## Pyridoxal phosphate homeostasis protein (PLPBP), Cavia porcellus [H0VLY8]

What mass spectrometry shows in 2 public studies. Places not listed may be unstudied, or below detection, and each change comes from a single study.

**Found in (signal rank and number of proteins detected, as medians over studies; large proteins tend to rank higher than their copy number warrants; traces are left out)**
• choroid — #1500 of 6700 (1 study)
• cochlea — #760 of 1300 (1 study)
• sclera — #1900 of 6100 (1 study)
• retina — #2900 of 6600 (1 study)